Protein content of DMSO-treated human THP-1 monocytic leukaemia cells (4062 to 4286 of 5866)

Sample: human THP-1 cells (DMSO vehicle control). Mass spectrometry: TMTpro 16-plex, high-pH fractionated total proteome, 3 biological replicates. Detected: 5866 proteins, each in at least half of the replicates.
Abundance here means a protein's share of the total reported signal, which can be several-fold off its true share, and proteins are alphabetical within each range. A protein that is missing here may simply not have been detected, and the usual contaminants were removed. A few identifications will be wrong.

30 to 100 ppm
Symbol,Protein
AAMDC,Mth938 domain-containing protein
AKT1S1,Proline-rich AKT1 substrate 1
ATF2,Cyclic AMP-dependent transcription factor ATF-2
ATP5F1E,"ATP synthase F(1) complex subunit epsilon, mitochondrial"
BOLA3,BolA-like protein 3
BRMS1,Breast cancer metastasis-suppressor 1
C3orf38,Uncharacterized protein C3orf38
CASC3,Protein CASC3
CCDC174,Coiled-coil domain-containing protein 174
CD4,T-cell surface glycoprotein CD4
CDK19,Cyclin-dependent kinase 19
CENPL,Centromere protein L
CENPM,Centromere protein M
CEP85,Centrosomal protein of 85 kDa
CHAC2,Glutathione-specific gamma-glutamylcyclotransferase 2
CHCHD2,Coiled-coil-helix-coiled-coil-helix domain-containing protein 2
CIC,Protein capicua homolog
CIZ1,Cip1-interacting zinc finger protein
CKS1B,Cyclin-dependent kinases regulatory subunit 1
CMBL,Carboxymethylenebutenolidase homolog
CMIP,C-Maf-inducing protein
CRYZ,Quinone oxidoreductase
CWC25,Pre-mRNA-splicing factor CWC25 homolog
CYTH4,Cytohesin-4
DICER1,Endoribonuclease Dicer
EGFL7,Epidermal growth factor-like protein 7
ELP6,Elongator complex protein 6
EPDR1,Mammalian ependymin-related protein 1
F8A1,40-kDa huntingtin-associated protein
FECH,"Ferrochelatase, mitochondrial"
FKBP7,Peptidyl-prolyl cis-trans isomerase FKBP7
FKBPL,FK506-binding protein-like
FNBP1,Formin-binding protein 1
GCA,Grancalcin
GOSR1,Golgi SNAP receptor complex member 1
GRAMD4,GRAM domain-containing protein 4
GRN,Progranulin
HAUS6,HAUS augmin-like complex subunit 6
HDAC6,Protein deacetylase HDAC6
HEBP1,Heme-binding protein 1
HEXIM1,Protein HEXIM1
HPCAL1,Hippocalcin-like protein 1
HPDL,4-hydroxyphenylpyruvate dioxygenase-like protein
HSD11B1,11-beta-hydroxysteroid dehydrogenase 1
HSP90AB2P,Putative heat shock protein HSP 90-beta 2
ILRUN,Protein ILRUN
IMPA2,Inositol monophosphatase 2
KDM1B,Lysine-specific histone demethylase 2
KNOP1,Lysine-rich nucleolar protein 1
LRRC57,Leucine-rich repeat-containing protein 57
LRRC8D,Volume-regulated anion channel subunit LRRC8D
MAD2L1BP,MAD2L1-binding protein
MAP7D1,MAP7 domain-containing protein 1
MAU2,MAU2 chromatid cohesion factor homolog
MED22,Mediator of RNA polymerase II transcription subunit 22
MEF2C,Myocyte-specific enhancer factor 2C
MGAT1,"Alpha-1,3-mannosyl-glycoprotein 2-beta-N-acetylglucosaminyltransferase"
MLYCD,"Malonyl-CoA decarboxylase, mitochondrial"
MNX1,Motor neuron and pancreas homeobox protein 1
MOCS3,Adenylyltransferase and sulfurtransferase MOCS3
MPHOSPH6,M-phase phosphoprotein 6
MRPL42,Large ribosomal subunit protein mL42
MRPL47,Large ribosomal subunit protein uL29m
MRPL57,Large ribosomal subunit protein mL63
MRTFA,Myocardin-related transcription factor A
MT-ND4,NADH-ubiquinone oxidoreductase chain 4
MTO1,"5-taurinomethyluridine-[tRNA] synthase subunit MTO1, mitochondrial"
MYCBP,c-Myc-binding protein
NAA16,"N-alpha-acetyltransferase 16, NatA auxiliary subunit"
NFKB2,Nuclear factor NF-kappa-B p100 subunit
NSA2,Ribosome biogenesis protein NSA2 homolog
NSL1,Kinetochore-associated protein NSL1 homolog
PABIR1,PPP2R1A-PPP2R2A-interacting phosphatase regulator 1
PARVA,Alpha-parvin
PCBD1,Pterin-4-alpha-carbinolamine dehydratase
PDCD2,Programmed cell death protein 2
PI4K2B,Phosphatidylinositol 4-kinase type 2-beta
PIEZO1,Piezo-type mechanosensitive ion channel component 1
PLCG1,"1-phosphatidylinositol 4,5-bisphosphate phosphodiesterase gamma-1"
PM20D2,Xaa-Arg dipeptidase
PMS1,PMS1 protein homolog 1
PMS2,Mismatch repair endonuclease PMS2
POLR3B,DNA-directed RNA polymerase III subunit RPC2
PSTPIP2,Proline-serine-threonine phosphatase-interacting protein 2
QSER1,Glutamine and serine-rich protein 1
QTRT1,Queuine tRNA-ribosyltransferase catalytic subunit 1
QTRT2,Queuine tRNA-ribosyltransferase accessory subunit 2
RALBP1,RalA-binding protein 1
RAP2B,Ras-related protein Rap-2b
RBM3,RNA-binding protein 3
REEP5,Receptor expression-enhancing protein 5
RGS14,Regulator of G-protein signaling 14
RPL37A,Large ribosomal subunit protein eL43
SACS,Sacsin
SCFD2,Sec1 family domain-containing protein 2
SCML2,Sex comb on midleg-like protein 2
SHPK,Sedoheptulokinase
SIGMAR1,Sigma non-opioid intracellular receptor 1
SMG9,Nonsense-mediated mRNA decay factor SMG9
SPTLC2,Serine palmitoyltransferase 2
TAF5L,TAF5-like RNA polymerase II p300/CBP-associated factor-associated factor 65 kDa subunit 5L
TATDN3,Deoxyribonuclease TATDN3
TBC1D23,TBC1 domain family member 23
TFG,Protein TFG
TLN2,Talin-2
TOR1A,Torsin-1A
TPMT,Thiopurine S-methyltransferase
TRA2A,Transformer-2 protein homolog alpha
TST,Thiosulfate sulfurtransferase
TTC13,Tetratricopeptide repeat protein 13
UBL5,Ubiquitin-like protein 5
VAT1L,Synaptic vesicle membrane protein VAT-1 homolog-like
VMA22,Vacuolar ATPase assembly protein VMA22
ZNF644,Zinc finger protein 644
ZNHIT6,Box C/D snoRNA protein 1
ZNRD2,Protein ZNRD2

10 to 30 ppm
Symbol,Description
ADA,Adenosine deaminase
AGPAT5,1-acyl-sn-glycerol-3-phosphate acyltransferase epsilon
AGTPBP1,Cytosolic carboxypeptidase 1
ANKRD52,Serine/threonine-protein phosphatase 6 regulatory ankyrin repeat subunit C
AP4E1,AP-4 complex subunit epsilon-1
ARHGAP9,Rho GTPase-activating protein 9
ARL6IP5,PRA1 family protein 3
ARRB2,Beta-arrestin-2
ATP13A3,Polyamine-transporting ATPase 13A3
ATXN3,Ataxin-3
B3GNT7,"UDP-GlcNAc:betaGal beta-1,3-N-acetylglucosaminyltransferase 7"
BAIAP2,BAR/IMD domain-containing adapter protein 2
BLOC1S1,Biogenesis of lysosome-related organelles complex 1 subunit 1
BRD7,Bromodomain-containing protein 7
BRF1,Transcription factor IIIB 90 kDa subunit
C11orf54,Ester hydrolase C11orf54
CBX8,Chromobox protein homolog 8
CCDC97,Coiled-coil domain-containing protein 97
CDC25C,M-phase inducer phosphatase 3
CLEC16A,Protein CLEC16A
CNBP,CCHC-type zinc finger nucleic acid binding protein
CPNE8,Copine-8
DDA1,DET1- and DDB1-associated protein 1
DDX31,ATP-dependent DNA helicase DDX31
DDX49,Probable ATP-dependent RNA helicase DDX49
DIP2B,Disco-interacting protein 2 homolog B
DLG1,Disks large homolog 1
DNAJC19,Mitochondrial import inner membrane translocase subunit TIM14
DYM,Dymeclin
EEF1AKMT1,EEF1A lysine methyltransferase 1
EFCAB14,EF-hand calcium-binding domain-containing protein 14
EIF1AX,"Eukaryotic translation initiation factor 1A, X-chromosomal"
EMILIN2,EMILIN-2
FAM111A,Serine protease FAM111A
FAM114A1,Protein NOXP20
FAM120B,Constitutive coactivator of peroxisome proliferator-activated receptor gamma
FAM32A,Protein FAM32A
FASTKD1,"FAST kinase domain-containing protein 1, mitochondrial"
FIS1,Mitochondrial fission 1 protein
FTL,Ferritin light chain
GALNT7,N-acetylgalactosaminyltransferase 7
GALT,Galactose-1-phosphate uridylyltransferase
GLUL,Glutamine synthetase
GNA15,Guanine nucleotide-binding protein subunit alpha-15
GTPBP2,GTP-binding protein 2
HDAC8,Histone deacetylase 8
HIF1AN,Hypoxia-inducible factor 1-alpha inhibitor
IDH3G,"Isocitrate dehydrogenase [NAD] subunit gamma, mitochondrial"
INTS10,Integrator complex subunit 10
KAT2A,Histone acetyltransferase KAT2A
KIAA2013,Uncharacterized protein KIAA2013
LCOR,Ligand-dependent corepressor
LDLRAP1,Low density lipoprotein receptor adapter protein 1
LRCH1,Leucine-rich repeat and calponin homology domain-containing protein 1
MAFK,Transcription factor MafK
MIF,Macrophage migration inhibitory factor
MPC2,Mitochondrial pyruvate carrier 2
MRPS26,Small ribosomal subunit protein mS26
MSRB2,"Methionine-R-sulfoxide reductase B2, mitochondrial"
MTFR2,Mitochondrial fission regulator 2
MTMR12,Myotubularin-related protein 12
NDUFB1,NADH dehydrogenase [ubiquinone] 1 beta subcomplex subunit 1
NDUFB4,NADH dehydrogenase [ubiquinone] 1 beta subcomplex subunit 4
NDUFB8,"NADH dehydrogenase [ubiquinone] 1 beta subcomplex subunit 8, mitochondrial"
NF1,Neurofibromin
NT5DC3,5'-nucleotidase domain-containing protein 3
NUB1,NEDD8 ultimate buster 1
NUMB,Protein numb homolog
ORC5,Origin recognition complex subunit 5
OSGEP,tRNA N6-adenosine threonylcarbamoyltransferase
PAFAH1B2,Platelet-activating factor acetylhydrolase IB subunit alpha2
PCCA,"Propionyl-CoA carboxylase alpha chain, mitochondrial"
PEX19,Peroxisomal biogenesis factor 19
PHC2,Polyhomeotic-like protein 2
PNKD,Probable thioesterase PNKD
POLG2,DNA polymerase subunit gamma-2
POTEI,POTE ankyrin domain family member I
PRIMPOL,DNA-directed primase/polymerase protein
RAB22A,Ras-related protein Rab-22A
RIPK3,Receptor-interacting serine/threonine-protein kinase 3
RPIA,Ribose-5-phosphate isomerase
RPS6KB1,Ribosomal protein S6 kinase beta-1
RXRB,Retinoic acid receptor RXR-beta
SLC19A1,Reduced folate transporter
SLMAP,Sarcolemmal membrane-associated protein
SPG11,Spatacsin
SUV39H1,Histone-lysine N-methyltransferase SUV39H1
SYPL1,Synaptophysin-like protein 1
SYVN1,E3 ubiquitin-protein ligase synoviolin
THEMIS2,Protein THEMIS2
TIGAR,"Fructose-2,6-bisphosphatase TIGAR"
TIMM21,Mitochondrial import inner membrane translocase subunit Tim21
TMEM128,Transmembrane protein 128
TMEM230,Transmembrane protein 230
TRMT13,tRNA:m(4)X modification enzyme TRM13 homolog
TRUB1,Pseudouridylate synthase TRUB1
TSC1,Hamartin
TSC2,Tuberin
TSC22D4,TSC22 domain family protein 4
TSPYL5,Testis-specific Y-encoded-like protein 5
TTC5,Tetratricopeptide repeat protein 5
UBE2G1,Ubiquitin-conjugating enzyme E2 G1
UBE2H,Ubiquitin-conjugating enzyme E2 H
UNK,RING finger protein unkempt homolog
UQCC1,Ubiquinol-cytochrome c reductase complex assembly factor 1
USP11,Ubiquitin carboxyl-terminal hydrolase 11
VAMP2,Vesicle-associated membrane protein 2
VEZF1,Vascular endothelial zinc finger 1
ZNF281,Zinc finger protein 281